## Homo sapiens HS3ST3A1 (Heparan sulfate glucosamine 3-O-sulfotransferase 3A1) [Q9Y663]

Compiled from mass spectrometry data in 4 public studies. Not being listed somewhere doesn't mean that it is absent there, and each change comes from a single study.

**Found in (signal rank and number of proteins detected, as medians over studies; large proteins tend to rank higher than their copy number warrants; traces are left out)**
- induced neurons — #5100 of 8000 (2 studies, 3600 to 6600)

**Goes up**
- RSL3 vs vehicle (DMSO), in human HT-1080 fibrosarcoma cells: 1.3× (n=3)
- FAM134A/B/C and TEX264 quadruple knockout vs wild type, in day-12 induced neurons derived from human H9 embryonic stem cells: 1.4× (n=3)
- IL-1β priming vs unprimed, in conditioned medium of placenta-derived mesenchymal stromal cells from human donors: 2.4× (n=3)